== Proteins released into serum-free culture supernatant by untreated mouse immortalized bone marrow-derived macrophages [1-409 of 3682] ==

Immortalized mouse bone marrow-derived macrophages were kept for two hours in serum-free medium with vehicle (DMSO) only, without LPS delivered into the cytosol, and the proteins in the cleared supernatant were precipitated and identified by mass spectrometry. This is the baseline for a study of pyroptosis, in which cytosolic LPS activates inflammatory caspases and gasdermin pores, and the membrane protein NINJ1 then ruptures the plasma membrane and releases large cytoplasmic proteins. Because the medium contained no serum, the proteins detected come mainly from the cells themselves.

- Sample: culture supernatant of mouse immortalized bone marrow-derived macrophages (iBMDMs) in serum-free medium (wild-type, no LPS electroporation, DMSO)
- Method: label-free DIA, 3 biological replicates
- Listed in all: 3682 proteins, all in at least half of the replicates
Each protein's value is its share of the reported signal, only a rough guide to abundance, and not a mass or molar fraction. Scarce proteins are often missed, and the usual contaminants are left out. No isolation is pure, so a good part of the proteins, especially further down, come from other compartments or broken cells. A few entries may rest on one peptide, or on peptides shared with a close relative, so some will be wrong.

1. Ptma	21000 ppm
2. Eno1	16000 ppm
3. Hspa8	14000 ppm
4. Ppia	12000 ppm
5. Actb	12000 ppm
6. Ldha	11000 ppm
7. Rps27a	9700 ppm
8. Pkm	9200 ppm
9. Serbp1	8400 ppm
10. Prdx1	7600 ppm
11. Mif	7100 ppm
12. Hsp90ab1	7000 ppm
13. Hspa5	6800 ppm
14. Cfl1	6600 ppm
15. Prdx4	6600 ppm
16. H2bc7/H2bc9/H2bc4/…	6400 ppm
17. Eef1a1	6300 ppm
18. Gapdh	6200 ppm
19. Tpi1	6200 ppm
20. Rplp2	5200 ppm
21. Pgk1	5000 ppm
22. Rpl14	5000 ppm
23. Hsph1	4800 ppm
24. Nme1	4800 ppm
25. Rpsa	4700 ppm
26. Eprs1	4300 ppm
27. Eef2	4300 ppm
28. Npm1	4100 ppm
29. Pfn1	4100 ppm
30. Rpl29	4000 ppm
31. Hspe1	4000 ppm
32. Hnrnpa2b1	3800 ppm
33. Cfp	3700 ppm
34. Ctsc	3700 ppm
35. Rpl8	3700 ppm
36. Hspa9	3700 ppm
37. Hspd1	3500 ppm
38. Rpl28	3500 ppm
39. H4c1	3500 ppm
40. Rps8	3500 ppm
41. Sod1	3500 ppm
42. Ncl	3400 ppm
43. Acta2/Actg2/Actc1/…	3400 ppm
44. Capg	3300 ppm
45. H3c1/H3c2	3300 ppm
46. Lgals3	3200 ppm
47. Ywhae	3200 ppm
48. Rps21	3100 ppm
49. Cpsf1	3100 ppm
50. Ran	3000 ppm
51. Snd1	3000 ppm
52. Ctsz	3000 ppm
53. H2ac20/Hist2h2aa1	2900 ppm
54. Rps2	2900 ppm
55. Actr3	2900 ppm
56. Set	2900 ppm
57. Rpl6	2900 ppm
58. Farsb	2800 ppm
59. Tubb5	2800 ppm
60. H1-2	2800 ppm
61. Ccar2	2800 ppm
62. Hsp90b1	2700 ppm
63. Rpl12	2700 ppm
64. Rnf213	2700 ppm
65. Rpl13	2700 ppm
66. Txn	2600 ppm
67. Rpl18	2600 ppm
68. Tuba1c	2600 ppm
69. Ywhaz	2600 ppm
70. Rpl15	2600 ppm
71. Eif5a	2600 ppm
72. Tubb6	2600 ppm
73. Arhgdia	2600 ppm
74. Naca	2600 ppm
75. Rpl4	2500 ppm
76. Ywhah	2500 ppm
77. Pgam1	2500 ppm
78. Eif4a1	2500 ppm
79. Rps6	2400 ppm
80. Sh3bgrl3	2400 ppm
81. Ctsb	2400 ppm
82. Rpl7	2400 ppm
83. Pgd	2400 ppm
84. Rps25	2300 ppm
85. Rack1	2300 ppm
86. Rpl7a	2300 ppm
87. Tkt	2300 ppm
88. Rpl23a	2200 ppm
89. Hk3	2200 ppm
90. Rpl10	2200 ppm
91. Rpl31	2200 ppm
92. Pa2g4	2200 ppm
93. Tubb4b	2200 ppm
94. Rps27	2100 ppm
95. Psma5	2100 ppm
96. Eef1g	2100 ppm
97. Rps18	2100 ppm
98. Ppm1g	2000 ppm
99. Rps3	2000 ppm
100. Pdia3	2000 ppm
101. Nme2	2000 ppm
102. Rps13	2000 ppm
103. Naglu	2000 ppm
104. Rpl19	2000 ppm
105. Rps4x	2000 ppm
106. Rplp0	1900 ppm
107. Mdh2	1900 ppm
108. Rabepk	1900 ppm
109. Rps19	1900 ppm
110. Eef1b	1900 ppm
111. Rps11	1900 ppm
112. Rps23	1800 ppm
113. Rps14	1800 ppm
114. Rpl13a	1800 ppm
115. Cdk1	1800 ppm
116. Npc2	1800 ppm
117. Calm1/Calm2/Calm3	1800 ppm
118. Lta4h	1800 ppm
119. Rps20	1800 ppm
120. Rps12	1800 ppm
121. Fkbp1a	1800 ppm
122. Rps9	1800 ppm
123. Tpm3	1800 ppm
124. Rps3a	1700 ppm
125. H2ax	1700 ppm
126. Rps26	1700 ppm
127. Ptges3	1700 ppm
128. Rpl5	1700 ppm
129. Park7	1700 ppm
130. Ybx1	1600 ppm
131. Rps7	1600 ppm
132. H1-5	1600 ppm
133. Calr	1600 ppm
134. Rpl10a	1600 ppm
135. Rpl17	1600 ppm
136. B2m	1600 ppm
137. Psat1	1600 ppm
138. Gpi	1600 ppm
139. Rpl34	1600 ppm
140. Rpl24	1600 ppm
141. Fau	1600 ppm
142. Ctsd	1500 ppm
143. Tuba4a	1500 ppm
144. Rps28	1500 ppm
145. Rpl27	1500 ppm
146. Eef1d	1500 ppm
147. Vcp	1500 ppm
148. Rps5	1500 ppm
149. Ccl2	1500 ppm
150. Sumo2	1500 ppm
151. Fabp5	1500 ppm
152. Anp32a	1400 ppm
153. Tmpo	1400 ppm
154. Rpl18a	1400 ppm
155. Ahsa1	1400 ppm
156. Hat1	1400 ppm
157. Lgals1	1400 ppm
158. Cap1	1400 ppm
159. Hnrnpab	1400 ppm
160. Hsp90aa1	1400 ppm
161. Rpl3	1400 ppm
162. Prdx2	1400 ppm
163. Rpl11	1400 ppm
164. Cstb	1400 ppm
165. Xpo4	1400 ppm
166. Wdr1	1300 ppm
167. Msn	1300 ppm
168. Actg1	1300 ppm
169. Flna	1300 ppm
170. Rps16	1300 ppm
171. Aprt	1300 ppm
172. Mdh1	1300 ppm
173. Impdh2	1300 ppm
174. Hnrnpa3	1300 ppm
175. P4hb	1300 ppm
176. S100a4	1300 ppm
177. Rplp1	1200 ppm
178. Lrp1	1200 ppm
179. Akr1b1	1200 ppm
180. Cnbp	1200 ppm
181. Got2	1200 ppm
182. Hnrnpd	1200 ppm
183. Pebp1	1200 ppm
184. Coro1a	1200 ppm
185. Rpl21	1200 ppm
186. Ide	1200 ppm
187. Hint1	1200 ppm
188. Hnrnpk	1200 ppm
189. Nap1l1	1200 ppm
190. Pcna	1200 ppm
191. Basp1	1200 ppm
192. Psma6	1200 ppm
193. Nub1	1200 ppm
194. Tagln2	1200 ppm
195. Cct4	1200 ppm
196. Cpsf7	1100 ppm
197. Nup58	1100 ppm, detected in 2 of 3
198. Hnrnpa1	1100 ppm
199. Tpp2	1100 ppm
200. Rpl26	1100 ppm
201. Cct5	1100 ppm
202. Fth1	1100 ppm
203. Ckb	1100 ppm
204. Ppp2r1a	1100 ppm
205. Cct8	1100 ppm
206. Eif4a2	1100 ppm
207. Usp14	1100 ppm
208. Psmb6	1100 ppm
209. Ostf1	1100 ppm
210. Rps24	1100 ppm
211. Rars1	1100 ppm
212. Rbm3	1100 ppm
213. Srm	1100 ppm
214. Eif4h	1000 ppm
215. Etf1	1000 ppm
216. Ywhag	1000 ppm
217. Prdx6	1000 ppm
218. Gmps	1000 ppm
219. Shmt2	1000 ppm
220. Sod2	1000 ppm
221. Rps15a	1000 ppm
222. Gdi2	1000 ppm
223. Anp32b	1000 ppm
224. Cct3	1000 ppm
225. Rpl36a	1000 ppm
226. Rpl30	1000 ppm
227. Hspa4	1000 ppm
228. Myl6	990 ppm
229. Rpl23	980 ppm
230. Btf3	970 ppm
231. Rps10	970 ppm
232. Cct6a	970 ppm
233. Vat1	960 ppm
234. H1-4	960 ppm
235. Arpc5	960 ppm
236. Psma1	950 ppm
237. G6pdx	950 ppm
238. Rsu1	950 ppm
239. Dut	950 ppm
240. Cdv3	930 ppm
241. Rpl9	930 ppm
242. Akr1a1	930 ppm
243. Eif3c	920 ppm
244. Map4	920 ppm
245. Phgdh	920 ppm
246. Ddx20	910 ppm
247. Pcbp1	910 ppm
248. Rpl27a	910 ppm
249. Lcp1	910 ppm
250. Rpl36	910 ppm
251. Cct2	900 ppm
252. Taldo1	900 ppm
253. Ywhaq	890 ppm
254. Got1	890 ppm
255. Bzw2	880 ppm
256. Cad	880 ppm
257. Ctsa	880 ppm
258. Psma7	870 ppm
259. Stip1	870 ppm
260. Cadm1	870 ppm
261. Mettl26	870 ppm
262. Tcp1	870 ppm
263. Pabpc1	870 ppm
264. Rps15	870 ppm
265. Plec	860 ppm
266. Hk1	860 ppm
267. Ddx17	860 ppm
268. Rad23b	850 ppm
269. Prpf8	840 ppm
270. Atic	840 ppm
271. Cct7	830 ppm
272. Atxn2l	830 ppm
273. Arhgdib	830 ppm
274. Pabpc4	820 ppm
275. H1-1	810 ppm
276. Galk1	810 ppm
277. Clic4	800 ppm
278. Safb	790 ppm
279. Atox1	790 ppm
280. Cacybp	790 ppm
281. Psma3	790 ppm
282. Rpl37a	790 ppm
283. Cycs	790 ppm
284. Aars1	780 ppm
285. Ptpn6	780 ppm
286. Atp6v1e1	780 ppm
287. Atp5f1b	770 ppm
288. Jpt2	770 ppm
289. Tpm3-rs7	770 ppm
290. Cs	770 ppm
291. Ddx39b	770 ppm
292. Sucla2	770 ppm
293. Ube2r2	760 ppm, detected in 2 of 3
294. Thop1	760 ppm
295. Rpl37	760 ppm
296. Ranbp1	750 ppm
297. Rpl32	740 ppm
298. Acod1	740 ppm
299. Bpnt1	740 ppm
300. Vim	740 ppm
301. Clta	730 ppm
302. Cndp2	730 ppm
303. Dync1h1	730 ppm
304. Fasn	720 ppm
305. Stk24	720 ppm
306. Atxn10	720 ppm
307. Fmnl1	720 ppm
308. Bcat1	710 ppm
309. Kpnb1	710 ppm
310. Cltc	710 ppm
311. S100a6	710 ppm
312. H1-3	700 ppm
313. Sirpa	700 ppm
314. Capza1	700 ppm
315. Ube2n	700 ppm
316. Ccs	690 ppm
317. Rbbp7	680 ppm
318. Rpl35	680 ppm
319. Rpl35a	680 ppm
320. Ppid	680 ppm
321. Bag6	670 ppm
322. Casp3	670 ppm
323. Iqgap1	670 ppm
324. Cotl1	670 ppm
325. Rpl22	660 ppm
326. Srp9	660 ppm
327. Hmgb2	660 ppm
328. Lmna	650 ppm
329. Psmb1	650 ppm
330. Srsf9	650 ppm
331. Txnl1	650 ppm
332. Jpt1	650 ppm
333. Psmb5	650 ppm
334. Tpt1	640 ppm
335. Hcfc1	640 ppm
336. Hnrnpf	640 ppm
337. Hprt1	640 ppm
338. Fkbp4	630 ppm
339. Clns1a	630 ppm
340. Erh	630 ppm
341. Cst3	630 ppm
342. Rbm14	630 ppm
343. Psmb4	630 ppm
344. Efhd2	620 ppm
345. Ctu2	620 ppm
346. Yme1l1	620 ppm
347. S100a11	610 ppm
348. Vps26b	610 ppm
349. Hmga1	610 ppm
350. Arpc1b	610 ppm
351. Caprin1	610 ppm
352. Mvp	610 ppm
353. Anp32e	610 ppm
354. Ppib	600 ppm
355. Nop2	600 ppm
356. Ruvbl2	600 ppm
357. Nap1l4	600 ppm
358. Slc25a5	590 ppm
359. Psma4	590 ppm
360. Lasp1	590 ppm
361. Yars1	590 ppm
362. Rps17	590 ppm
363. Atp5f1a	590 ppm
364. Lsp1	580 ppm
365. St13	570 ppm
366. C1qbp	570 ppm
367. Ywhab	570 ppm
368. Nxf7	570 ppm
369. Ube2v2	570 ppm
370. Pdia6	570 ppm
371. Idh3a	560 ppm
372. Eif2a	560 ppm
373. Psap	560 ppm
374. Rae1	550 ppm
375. Ppp2cb	550 ppm
376. Psma2	540 ppm
377. Hdgf	540 ppm
378. Gars1	540 ppm
379. Lgmn	540 ppm
380. Glud1	540 ppm
381. Atp6v1b2	530 ppm
382. Eif4b	530 ppm
383. Eif3a	530 ppm
384. Eef1akmt1	530 ppm
385. Spp1	530 ppm
386. Hmgb1	520 ppm
387. Ybx3	520 ppm
388. Septin11	520 ppm
389. Cmpk1	520 ppm
390. Hcls1	520 ppm
391. Fv4	520 ppm
392. Ppa1	510 ppm
393. Hirip3	510 ppm
394. Psmd12	510 ppm
395. Rpusd2	510 ppm
396. Anxa2	500 ppm
397. Ctsl	500 ppm
398. Tcea1	500 ppm
399. Tnpo1	500 ppm
400. Ptpn18	500 ppm
401. Tbcd	500 ppm
402. Shmt1	500 ppm
403. Dnph1	500 ppm
404. Snrpd3	500 ppm
405. Rcc2	490 ppm
406. Pcbp2	490 ppm
407. Nutf2	490 ppm
408. Kars1	490 ppm
409. Hnrnpu	490 ppm

Abundant cytoplasmic proteins lead the list, including prothymosin alpha, glycolytic enzymes (enolase, lactate dehydrogenase, pyruvate kinase, GAPDH), chaperones such as HSC70 and HSP90, ribosomal proteins and histones. This fits the usual low level of release from damaged or dying cells in culture. Proteins that macrophages actively secrete, such as properdin, MIF and galectin-3, also rank high. Values are each protein's share of the total signal in the sample, not absolute amounts.